## AKR1C8 – Aldo-keto reductase, Sus scrofa [Q2TJA5]

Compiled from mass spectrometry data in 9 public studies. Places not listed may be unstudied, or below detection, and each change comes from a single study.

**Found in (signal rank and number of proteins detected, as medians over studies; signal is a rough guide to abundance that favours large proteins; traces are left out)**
* granulosa cells | rank 10 of 3100 (1 study)
* pancreas | rank 240 of 6500 (2 studies, 160 to 330)
* pancreatic ductal organoids | rank 400 of 8300 (1 study)
* skeletal muscle | rank 530 of 3000 (1 study)
* longissimus dorsi muscle | rank 1500 of 5100 (1 study)
* heart | rank 1200 of 2400 (1 study)
* anterior pituitary cells | rank 2200 of 6400 (1 study)

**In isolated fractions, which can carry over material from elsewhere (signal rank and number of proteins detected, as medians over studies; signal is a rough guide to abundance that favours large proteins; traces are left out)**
* gastric parietal cells, tubulovesicles | rank 610 of 2400 (1 study)
* gastric parietal cells, stimulation-associated vesicles | rank 710 of 2400 (1 study)

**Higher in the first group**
* 6 months vs 0 months old, large-body Lijiang pigs — longissimus dorsi muscle of large-body Lijiang pigs — 5.5-fold (n=3)
* 6 months vs 0 months old, small-body Lijiang pigs — longissimus dorsi muscle of small-body Lijiang pigs — 6.6-fold (n=3)